## Chaetomium thermophilum MCM7 DNA replication licensing factor MCM7 [G0SCH4]

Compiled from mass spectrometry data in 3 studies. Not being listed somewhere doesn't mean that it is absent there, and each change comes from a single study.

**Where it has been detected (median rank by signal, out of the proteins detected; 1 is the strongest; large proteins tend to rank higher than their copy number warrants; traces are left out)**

cultured cells [rank 2000 of 5000 (1 study)]
mycelium [rank 2100 of 3700 (1 study)]

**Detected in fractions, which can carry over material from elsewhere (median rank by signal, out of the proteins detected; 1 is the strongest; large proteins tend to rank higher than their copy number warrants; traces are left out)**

cultured cells, high-molecular-weight SEC fractions [rank 520 of 3000 (1 study)]